Homo sapiens PTPRJ (Receptor-type tyrosine-protein phosphatase eta) (entries 1 to 248 of 497)

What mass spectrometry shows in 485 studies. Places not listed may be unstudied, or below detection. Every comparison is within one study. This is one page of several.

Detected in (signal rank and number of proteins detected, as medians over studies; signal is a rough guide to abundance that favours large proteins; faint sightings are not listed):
- proximal tubular epithelial cells  rank 330 of 6400 (1 study)
- soleus muscle  rank 340 of 5800 (1 study)
- platelets  rank 270 of 3100 (7 studies, 150 to 450)
- blood neutrophils  rank 310 of 3500 (10 studies, middle half 240 to 420)
- neutrophils  rank 450 of 2900 (5 studies, 300 to 560)
- urine  rank 330 of 1500 (9 studies, middle half 270 to 370)
- occipital artery  rank 570 of 4200 (1 study)
- blood platelets  rank 500 of 2600 (4 studies, 200 to 630)
- white blood cells  rank 480 of 2100 (2 studies, 360 to 600)
- OCI-Ly1 cells  rank 960 of 7900 (1 study)
- RC-K8 cells  rank 980 of 7800 (1 study)
- leukocytes  rank 330 of 880 (1 study)
- peripheral blood mononuclear cells  rank 910 of 6100 (4 studies, 290 to 1500)
- UPMM3 cells  rank 720 of 3200 (1 study)
- blood plasma  rank 320 of 630 (10 studies, middle half 270 to 380)
- sputum  rank 650 of 2600 (1 study)
- feces  rank 320 of 610 (1 study)
- red blood cells  rank 300 of 550 (1 study)
- A549-ACE2 cells (Homo sapiens with Severe acute respiratory syndrome-related coronavirus)  rank 1000 of 5700 (1 study)
- uterine fluid  rank 650 of 2400 (1 study)
- UPMM2 cells  rank 750 of 3000 (1 study)
- SU.86.86 cells  rank 1200 of 7900 (1 study)
- iPSC-derived microglia  rank 1200 of 6700 (2 studies, 960 to 1500)
- blood  rank 910 of 3400 (1 study)
- A549-ACE2 cells (Homo sapiens with Severe acute respiratory syndrome coronavirus 2)  rank 1300 of 6000 (2 studies, 1100 to 1500)
- A549-ACE2 cells  rank 1300 of 6000 (2 studies, 970 to 1700)
- thrombus  rank 720 of 1800 (2 studies, 480 to 970)
- bronchoalveolar lavage fluid  rank 990 of 3300 (2 studies, 370 to 1600)
- A549 cells (Homo sapiens with Simian adenovirus Y25 with Severe acute respiratory syndrome coronavirus 2)  rank 1400 of 6400 (1 study)
- kidney tubular epithelial cells  rank 1700 of 9200 (1 study)
- SKM-1 cells  rank 1500 of 6000 (1 study)
- sweat  rank 580 of 920 (2 studies, 570 to 590)
- H441 cells  rank 1700 of 7600 (3 studies, 1500 to 1700)
- gingival crevicular fluid (Homo sapiens with microbial community)  rank 950 of 2500 (1 study)
- spleen  rank 1100 of 3200 (1 study)
- monocyte-derived macrophages  rank 1500 of 5700 (7 studies, 780 to 2200)
- A549-hACE2 cells  rank 1600 of 6700 (1 study)
- renal proximal tubular epithelial cells  rank 1700 of 7500 (1 study)
- astrocytes  rank 1500 of 5600 (1 study)
- monocytes  rank 1100 of 2900 (4 studies, 660 to 1500)
- A549-hACE2 cells (Homo sapiens with Severe acute respiratory syndrome coronavirus 2)  rank 1700 of 6700 (1 study)
- vertebra  rank 1500 of 5700 (1 study)
- renal proximal tubular epithelial cells (Homo sapiens with BK polyomavirus)  rank 1800 of 7500 (1 study)
- cerebrospinal fluid  rank 710 of 1200 (7 studies, 430 to 1100)
- iPSC-derived macrophages  rank 1500 of 5300 (3 studies, 820 to 1900)
- pelvis  rank 1600 of 5400 (1 study)
- IGROV1 cells  rank 1500 of 5200 (1 study)
- temporal artery  rank 1400 of 4200 (1 study)
- D283 Med cells  rank 2100 of 9600 (1 study)
- SK-HEP-1 cells  rank 1300 of 3600 (1 study)
- cholangiocytes  rank 2000 of 7500 (1 study)
- astrocytes (Homo sapiens with Human immunodeficiency virus 1 with Severe acute respiratory syndrome coronavirus 2)  rank 1700 of 5600 (1 study)
- astrocytes (Homo sapiens with Severe acute respiratory syndrome coronavirus 2)  rank 1700 of 5600 (1 study)
- iPSC-derived endothelial cells  rank 1900 of 6700 (1 study)
- WM239A cells  rank 2000 of 7200 (1 study)
- colon goblet cells  rank 1900 of 6800 (1 study)
- pelvis bone marrow  rank 1700 of 5500 (1 study)
- low-density neutrophils  rank 1300 of 3200 (1 study)
- skull  rank 1700 of 5100 (1 study)
- macrophages  rank 1400 of 3600 (2 studies, 1100 to 1800)
- mature monocyte-derived dendritic cells  rank 1500 of 3800 (1 study)
- amniotic fluid  rank 1000 of 1700 (2 studies, 940 to 1100)
- MEL202 R625G-DEG cells  rank 2200 of 7900 (1 study)
- monocyte-derived mature dendritic cells (Homo sapiens with Human alphaherpesvirus 2)  rank 1600 of 3900 (1 study)
- OCI-AML2 cells  rank 2000 of 6100 (1 study)
- monocyte-derived mature dendritic cells  rank 1600 of 3900 (1 study)
- NB4 cells  rank 1800 of 4900 (2 studies, 1200 to 2400)
- monocyte-derived dendritic cells  rank 1200 of 2100 (1 study)
- drain fluid  rank 1000 of 1500 (1 study)
- mature monocyte-derived dendritic cells (Homo sapiens with human herpesvirus 1)  rank 1700 of 3800 (1 study)
- NIH:OVCAR-3 cells  rank 1900 of 4900 (1 study)
- mature monocyte-derived dendritic cells (Homo sapiens with human herpesvirus 2)  rank 1700 of 3800 (1 study)
- prostate tumor orthograft (Homo sapiens with Mus musculus)  rank 1500 of 3000 (1 study)
- pancreatic islets  rank 2300 of 6900 (1 study)
- vertebra bone marrow  rank 2000 of 5400 (1 study)
- OCI-AML3 cells  rank 2000 of 5200 (2 studies, 1600 to 2400)
- monocyte-derived mature dendritic cells (Homo sapiens with Human alphaherpesvirus 1)  rank 1700 of 3900 (1 study)
- surgical drain fluid  rank 1100 of 1700 (1 study)
- A549 cells (Homo sapiens with Influenza A virus)  rank 2400 of 7100 (4 studies, 1800 to 4400)
- bone marrow plasma cells  rank 2200 of 5900 (1 study)
- intermediate monocytes  rank 1900 of 4100 (1 study)
- CD4+CCR6+ T cells  rank 2000 of 5000 (1 study)
- craniopharyngioma  rank 2100 of 5300 (1 study)
- THP-1 macrophages  rank 2100 of 5200 (6 studies, 1500 to 3000)
- tear fluid  rank 1400 of 2400 (2 studies, 1100 to 1800)
- SK-OV-3 cells  rank 2000 of 4400 (2 studies, 1800 to 2100)
- AML cells  rank 2400 of 6300 (2 studies, 2300 to 2400)
- peripheral blood leukemia cells  rank 2200 of 5600 (3 studies, 1900 to 2400)
- iPSC-derived cortical neurons  rank 2000 of 4600 (1 study)
- pleura  rank 2200 of 5500 (1 study)
- peripheral blood AML blasts  rank 2200 of 5500 (1 study)
- monocytes (Homo sapiens with Zika virus)  rank 1600 of 2800 (1 study)
- MFM223 and MDA-MB-231 cells  rank 2500 of 6900 (1 study)
- MV4-11 cells  rank 2500 of 6700 (5 studies, 720 to 4200)
- RCC4 cells  rank 2400 of 6300 (1 study)
- THP-1 cells  rank 2400 of 5900 (12 studies, middle half 1700 to 3000)
- kidney  rank 2100 of 4600 (2 studies, 1400 to 2800)
- A549 cells (Homo sapiens with Human adenovirus C serotype 5)  rank 2300 of 5600 (1 study)
- RPTEC/TERT1 cells  rank 2000 of 4000 (1 study)
- ES-2 cells  rank 2200 of 4800 (1 study)
- induced pluripotent stem cells  rank 2900 of 8100 (5 studies, 1900 to 6700)
- bile duct  rank 2200 of 4600 (1 study)
- COR-L24 cells  rank 3000 of 8500 (1 study)
- prefrontal cortex  rank 3000 of 8500 (1 study)
- microglia  rank 2700 of 7200 (1 study)
- CD8+ T cell clones  rank 1700 of 2800 (1 study)
- SIG-M5 cells  rank 2500 of 5800 (1 study)
- A549 cells  rank 2700 of 6900 (21 studies, middle half 2200 to 3300)
- MDA-MB-231 cells  rank 2400 of 5200 (20 studies, middle half 1600 to 2800)
- sperm  rank 2700 of 6800 (2 studies, 1300 to 4100)
- tumor-associated macrophages  rank 2300 of 4700 (2 studies, 1700 to 2800)
- PSN1 cells  rank 3100 of 8900 (1 study)
- JeKo-1 cells  rank 2500 of 5500 (1 study)
- T cells  rank 2100 of 4100 (4 studies, 1800 to 3000)
- ovarian clear cell carcinoma cells  rank 2600 of 6100 (1 study)
- OVCAR-3 cells  rank 3100 of 8700 (2 studies, 2900 to 3300)
- HCCLM3 cells  rank 2600 of 5800 (1 study)
- CD34+ hematopoietic stem/progenitor cells  rank 2900 of 7000 (1 study)
- CD8+ CAR-T cells  rank 2700 of 6400 (1 study)
- CD4+ CAR-T cells  rank 2500 of 5100 (1 study)
- transplanted colon organoids  rank 2800 of 6700 (1 study)
- THP-1 macrophages (Homo sapiens with Vaccinia virus)  rank 2900 of 7200 (1 study)
- H226 cells  rank 2000 of 3100 (1 study)
- OMM2.3 cells  rank 2000 of 3300 (1 study)
- GAMG cells  rank 3000 of 7000 (2 studies, 2500 to 3400)
- ML-2 cells  rank 2700 of 5800 (1 study)
- Caki-1 cells  rank 2100 of 3400 (1 study)
- KM12C cells  rank 3000 of 6800 (1 study)
- melanoma tumor  rank 1900 of 2700 (1 study)
- diffuse intrinsic pontine glioma cells  rank 2200 of 3800 (1 study)
- choroid plexus organoids  rank 2900 of 6300 (1 study)
- HT-1080 cells  rank 3400 of 8500 (2 studies, 1900 to 4800)
- 3D bone model  rank 2100 of 3300 (1 study)
- EBC-1 cells  rank 2600 of 5000 (2 studies, 1300 to 3900)
- lung  rank 3400 of 8800 (3 studies, 1400 to 4000)
- U251 cells  rank 2500 of 4500 (2 studies, 1800 to 3200)
- SK-MEL-28 cells  rank 3900 of 11000 (1 study)
- THP-1 cells (Homo sapiens with Semliki Forest virus)  rank 2600 of 4900 (1 study)
- metastatic pancreatic ductal adenocarcinoma tumor  rank 3100 of 7000 (1 study)
- MOLM-13 cells  rank 3300 of 7600 (2 studies, 2100 to 4400)
- liver metastasis  rank 3200 of 7000 (1 study)
- pancreatic tumor  rank 3400 of 8200 (2 studies, 3000 to 3900)
- JHOC-5 cells  rank 3100 of 6900 (2 studies, 2600 to 3700)
- colon organoids  rank 3300 of 7500 (1 study)
- CaOV3 cells  rank 2700 of 5000 (1 study)
- A549 cells (Homo sapiens with Influenza B virus)  rank 2800 of 5300 (1 study)
- LS1034 cells  rank 3400 of 7900 (1 study)
- H4 neuroglioma cells  rank 2300 of 3500 (1 study)
- SKOV3-IP1 cells  rank 3100 of 6300 (1 study)
- Caki-2 cells  rank 2200 of 3300 (1 study)
- NCI-H1975 cells  rank 3500 of 7900 (1 study)
- lung adenocarcinoma cells  rank 3300 of 7100 (2 studies, 2600 to 3900)
- UPMD2 cells  rank 2200 of 3200 (1 study)
- 1321N1 cells  rank 4100 of 11000 (1 study)
- PLB-985 cells  rank 3000 of 5900 (1 study)
- MD55A3 cells  rank 3500 of 7700 (1 study)
- low-grade serous ovarian cancer cells  rank 2300 of 3400 (1 study)
- LPS141 cells  rank 3200 of 6600 (1 study)
- kidney cortex  rank 3100 of 6200 (1 study)
- H4 cells  rank 2900 of 5100 (1 study)
- MCF7 cells  rank 3600 of 7600 (9 studies, middle half 3400 to 3800)
- PL-21 cells  rank 3100 of 5700 (1 study)
- tumor  rank 3300 of 6200 (1 study)
- melanoma  rank 3600 of 7400 (2 studies, 3100 to 4100)
- VCaP cells  rank 3300 of 6300 (2 studies, 2300 to 4300)
- NCI-H2030 cells  rank 3300 of 6200 (1 study)
- carotid atherosclerotic plaque  rank 2800 of 4400 (1 study)
- GP2d cells  rank 3300 of 6200 (1 study)
- OVSAHO cells  rank 3000 of 5000 (1 study)
- low-grade serous ovarian carcinoma cell lines  rank 3100 of 5500 (1 study)
- skull bone marrow  rank 2800 of 4300 (1 study)
- kidney tubulointerstitium  rank 3500 of 6800 (1 study)
- SNU-423 cells  rank 3500 of 6600 (1 study)
- glioblastoma  rank 3900 of 8300 (2 studies, 3000 to 4800)
- hTERT RPE-1 cells  rank 3800 of 7800 (2 studies, 3800 to 3900)
- Capan-2 cells  rank 3000 of 4900 (1 study)
- MDA-MB-468 cells  rank 4500 of 11000 (1 study)
- SW480 cells  rank 3800 of 7400 (6 studies, 2200 to 4500)
- Mono-Mac-6 cells  rank 3400 of 6000 (1 study)
- OCI-AML5 cells  rank 3400 of 5900 (1 study)
- HUVEC  rank 3900 of 7700 (2 studies, 2200 to 5500)
- AML blasts  rank 3300 of 5800 (2 studies, 2200 to 4500)
- induced neurons  rank 3900 of 8000 (2 studies)
- CD4+ T cells  rank 3900 of 7700 (2 studies, 2800 to 5000)
- NCI-H1568 cells  rank 3700 of 7200 (1 study)
- Calu-3 cells (Homo sapiens with Severe acute respiratory syndrome coronavirus 2)  rank 3800 of 7400 (3 studies, 3400 to 4400)
- EGI-1 cells  rank 3400 of 5800 (1 study)
- A375 cells  rank 3600 of 6400 (6 studies, 1600 to 5400)
- Calu-3 cells  rank 3800 of 7400 (2 studies, 3500 to 4200)
- pancreatic cancer cells  rank 3500 of 6300 (1 study)
- A-498 cells  rank 3300 of 5300 (2 studies, 2000 to 4600)
- prostate cancer cells  rank 4400 of 9600 (1 study)
- BT-549 cells  rank 3800 of 7200 (2 studies, 3000 to 4600)
- SW620 cells  rank 4000 of 7900 (1 study)
- U937 cells  rank 3000 of 4400 (1 study)
- BT40 cells  rank 3100 of 4600 (1 study)
- Ishikawa cells  rank 3700 of 6800 (1 study)
- ARPE-19 cells  rank 4200 of 8300 (1 study)
- Huh7 cells (Homo sapiens with SARS coronavirus)  rank 3700 of 6500 (1 study)
- Hs 578T cells  rank 3500 of 5600 (2 studies, 3400 to 3600)
- PC-3 cells  rank 4400 of 9000 (1 study)
- LM2 cells  rank 4000 of 7400 (1 study)
- breast tumor  rank 3800 of 6700 (1 study)
- iPSC-derived neurons  rank 4200 of 8200 (2 studies, 3300 to 5200)
- MM1 cells  rank 3600 of 5900 (1 study)
- cancer cell lines  rank 3800 of 6600 (1 study)
- thoracic aorta  rank 3900 of 6800 (1 study)
- KM12L4a cells  rank 3600 of 5600 (1 study)
- Huh7 cells  rank 4100 of 7400 (3 studies, 3700 to 6200)
- induced hepatocytes  rank 3700 of 5900 (1 study)
- pancreatic neuroendocrine neoplasm  rank 4000 of 7000 (1 study)
- SW1990 cells  rank 4000 of 7000 (1 study)
- embryoid bodies  rank 4700 of 9500 (1 study)
- exocrine pancreas  rank 4000 of 6700 (1 study)
- HL-60 cells  rank 3700 of 5700 (1 study)
- gastric cancer cell lines  rank 4200 of 7500 (1 study)
- MIA PaCa-2 cells  rank 4500 of 8600 (1 study)
- Caco-2 cells  rank 3900 of 6300 (2 studies, 3000 to 4800)
- Hep3B2.1-7 cells  rank 4000 of 6600 (1 study)
- HT-29 cells  rank 4800 of 9400 (2 studies, 4300 to 5200)
- TEX cells  rank 4000 of 6800 (1 study)
- EOL-1 cells  rank 3900 of 5900 (1 study)
- MelJuSo cells  rank 4200 of 6700 (1 study)
- colorectal tumor  rank 4600 of 8000 (2 studies, 3200 to 6000)
- head and neck squamous cell carcinoma tumor  rank 4900 of 9200 (1 study)
- memory T cells  rank 3800 of 5500 (1 study)
- PANC-1 cells  rank 4600 of 7800 (3 studies, 3300 to 5100)
- T47D cells  rank 4300 of 6900 (1 study)
- synovial membrane  rank 4300 of 7000 (1 study)
- breast  rank 4500 of 7300 (1 study)
- embryonic stem cells  rank 4700 of 8000 (2 studies, 4100 to 5200)
- SH-SY5Y cells  rank 4800 of 8400 (1 study)
- prostate cancer organoids  rank 4400 of 7100 (1 study)
- OV231 cells  rank 4500 of 7200 (1 study)
- HAP1 cells  rank 4600 of 7400 (6 studies, 3300 to 5400)
- BLM cells  rank 4700 of 7700 (1 study)
- LNCaP cells  rank 5100 of 8800 (1 study)
- brain  rank 4400 of 6300 (1 study)
- K029A cells  rank 4400 of 6300 (1 study)
- Caco-2 cells (Homo sapiens with Severe acute respiratory syndrome coronavirus 2)  rank 4800 of 7400 (1 study)
- LS180 cells  rank 5800 of 11000 (1 study)
- KM12SM cells  rank 4600 of 6700 (1 study)
- HCT116 cells  rank 5700 of 9900 (2 studies, 5300 to 6100)
- BT-20 cells  rank 5200 of 8100 (1 study)
- TT cells  rank 5200 of 8100 (1 study)
- giant cell tumor of bone cells  rank 4900 of 7000 (1 study)
- SEM cells  rank 5300 of 8100 (1 study)
- urothelial cells (Homo sapiens with BK polyomavirus)  rank 5100 of 7500 (1 study)